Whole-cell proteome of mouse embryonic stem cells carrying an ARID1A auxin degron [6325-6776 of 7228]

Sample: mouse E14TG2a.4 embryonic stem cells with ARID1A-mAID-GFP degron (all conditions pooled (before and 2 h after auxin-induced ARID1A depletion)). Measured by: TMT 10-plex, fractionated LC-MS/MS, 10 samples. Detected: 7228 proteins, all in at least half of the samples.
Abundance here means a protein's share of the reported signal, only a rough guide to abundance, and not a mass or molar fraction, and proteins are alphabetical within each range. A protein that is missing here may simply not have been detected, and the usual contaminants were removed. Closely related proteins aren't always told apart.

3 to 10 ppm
- Abhd1
- Abhd16a
- Aff1
- Ankrd13c
- Ankrd16
- Aqp3
- Atg14
- Bicra
- Bmi1
- Btbd1
- Capn15
- Ccdc158
- Ccdc18
- Cln8
- Cnnm4
- Cox20
- Cxxc5
- Dcaf12l1
- Dcp1b
- Dgat1
- Dgcr6
- Efs
- Elovl2
- Enc1
- Epc1
- F2rl1
- Fgfr1op2
- Gba2
- Gdap2
- Glce
- Glrx2
- Gnai1
- Gng12
- Gprasp3
- Gpsm1
- Gstk1
- Helq
- Higd1a
- Hps1
- Hsd17b7
- Hspa12a
- Il6st
- Insr
- Itfg1
- Itgb5
- Kctd15
- Klhl24
- Klhl8
- Lin28b
- Lrch3
- Mafg
- Marchf6
- Mbd2
- Mboat2
- Mea1
- Meak7
- Mtfr2
- Mutyh
- Mypn
- Mzt1
- Naaa
- Nabp2
- Nagk
- Nek4
- Nhsl1
- Nprl3
- Ormdl1
- Pagr1a
- Parp12
- Phka1
- Piga
- Pigq
- Pim1
- Pkmyt1
- Plaur
- Prkcz
- Prodh2
- Ptp4a1
- Ptpn3
- Rab11fip3
- Rad51b
- Rad9a
- Rbm12b2
- Rmnd1
- Rogdi
- Rp2
- Rpia
- Samd8
- Saysd1
- Selenbp1/Selenbp2
- Senp2
- Sipa1l1
- Slc25a46
- Slc39a1
- Slf2
- Snx14
- Stard7
- Stau2
- Steap1
- Tada2a
- Tbc1d2
- Tbc1d25
- Tbck
- Tcf7
- Tex19.1
- Tiam1
- Timm22
- Tm9sf1
- Tmem231
- Tmem237
- Tpst1
- Traf7
- Trafd1
- Ttc19
- Uhrf2
- Uvrag
- Uxs1
- Wdfy2
- Xpa
- Zc3h12a
- Zcchc24
- Zdhhc15
- Zdhhc6
- Znf668

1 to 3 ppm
- Abhd14a
- Abl1
- Acaa1b
- Acap1
- Acvr1b
- Adam23
- Aggf1
- Akap7
- Alkbh2
- Alkbh4
- Amn
- Anapc11
- Ap5b1
- Arhgap18
- Arhgap42
- Arhgef17
- Arhgef25
- Arhgef39
- Atf7
- Atp2b4
- Atraid
- Atxn1l
- B4galnt3
- Bach1
- Baiap2l1
- Bbs4
- Bbs9
- Bcl7c
- Bloc1s4
- Bloc1s5
- Bmp2k
- Borcs6
- Brf1
- Brf2
- Brip1
- Btbd9
- Btg3
- Btrc
- C2cd3
- C9orf72
- Camk1d
- Cant1
- Cbs
- Ccnd3
- Cdc25a/Cdc25b
- Cdk10
- Cenpl
- Cep128
- Cers6
- Cir1
- Clk2
- Clk4
- Cntrob
- Cobll1
- Cox10
- Cpap
- Cpd
- Crabp2
- Cxadr
- D2hgdh
- Daam2
- Dcaf12
- Dcun1d4
- Dennd1a
- Dennd5b
- Dmrtb1
- Dnah5
- Dnaja4
- Dpy19l1
- Dse
- Dtwd1
- E4f1
- Efcab14
- Elavl3
- Elmo1
- Eola1
- Epb41l4a
- Eps8l2
- Erap1
- Esrra
- Etv6
- Eurl
- Fam177a1
- Fam20b
- Fbxl15
- Fbxl3
- Fbxo11
- Fhod3
- Fry
- Fyn
- Galns
- Gamt
- Gmpr
- Gna12
- Gpat4
- Gpatch3
- Gpsm2
- Grm2
- Gxylt1
- Gys1
- Homer1
- Hpca
- Hsf2
- Hspb8
- Htatip2
- Ift27
- Ift57
- Iftap
- Iqsec1
- Itga9
- Itprid2
- Jade2
- Jmjd7
- Kash5
- Kat6a
- Klhdc3
- Klhl20
- Klhl25
- L3mbtl3
- Lrig2
- Lrp6
- Lrrc14
- Lrrc34
- Lysmd2
- Lztr1
- Mael
- Maf1
- Malt1
- Man2b2
- Mapk13
- Mapre3
- Mbnl2
- Mcf2l
- Mcm9
- Med31
- Mettl9
- Mgarp
- Mgat2
- Mgrn1
- Mia
- Mical3
- Micu1
- Mknk1
- Mlx
- Mlxip
- Mmab
- Mmadhc
- Mmp14
- Mogs
- Mplkip
- Mpzl1
- Mrm2
- Msantd3
- Mthfsd
- Mtif3
- Mtm1
- Mtrf1
- Mtrf1l
- Myl11
- Myo19
- Mzt2
- Naa11
- Nckipsd
- Ncs1
- Nectin3
- Nek6
- Nexmif
- Nfatc4
- Ngly1
- Nhlrc3
- Ninl
- Nmi
- Nova1
- Npr1
- Nprl2
- Nptx2
- Nt5e
- Nthl1
- Nudt11/Nudt10
- Nudt16
- P2rx7
- Padi2
- Paip2b
- Pank3
- Parp16
- Pcgf1
- Pcif1
- Pctp
- Pcyt1b
- Pdss1
- Per1
- Pex10
- Pex26
- Pigb
- Plekha3
- Pm20d1
- Pnpla7
- Poglut3
- Pop7
- Ppp1r1a
- Prkcg
- Prkd2
- Prr14
- Ptdss1
- Ptpn9
- Ptprj
- Pts
- Q9D2X8 Uncharacterized protein C8orf76 homolog
- Rab13
- Rab30
- Rab33b
- Rab3a
- Rad51d
- Radil
- Rassf3
- Rassf7
- Rcan3
- Rccd1
- Reck
- Rell1
- Retreg3
- Rgs10
- Rims2
- Ring1
- Rnaset2b/Rnaset2a
- Rnf115
- Rnf41
- Rnf8
- Ror2
- Rspry1
- Rufy1
- Rufy3
- Sall2
- Scai
- Scap
- Sdc1
- Sec14l2
- Selenos
- Senp8
- Serinc1
- Serpine2
- Setd5
- Sfxn2
- Sh2d4a
- Sh3pxd2b
- Slc25a19
- Slc25a32
- Slc27a1
- Slc29a3
- Slc2a8
- Slc30a5
- Slc35a2
- Slc38a10
- Slc38a9
- Slc39a4
- Slc7a7
- Smad3
- Smurf2
- Snapc5
- Snrnp48
- Sorbs1
- Spire2
- Sppl2a
- Srebf2
- Ss18l2
- Stard3nl
- Stx2
- Suox
- Sycp1
- Syne4
- Syngr1
- Szt2
- Taf9b
- Tango2
- Tatdn3
- Tbc1d2b
- Tbc1d7
- Tbpl1
- Tceal9
- Tchp
- Tcp11
- Tex11
- Tfpt
- Thumpd2
- Tia1
- Tmem120a
- Tmem120b
- Tmem126b
- Tmem186
- Tmem223
- Tmem63a
- Tmem67
- Tmem87b
- Tnfaip8
- Tnip2
- Togaram1
- Tom1l2
- Trappc9
- Trim44
- Trpc4ap
- Tsc22d3
- Ttc14
- Ttc17
- Ttc21b
- Tysnd1
- U2af1l4
- Ube2f
- Ubox5
- Usp30
- Usp6nl
- Vps13b
- Vps54
- Wbp2nl
- Wdfy3
- Wdr19
- Xpr1
- Zbtb48
- Zdhhc20
- Zfand3
- Zfyve21
- Zik1
- Zkscan3
- Znf146
- Znf521
- Znf652
- Znf865
- Znrf2
- Zswim1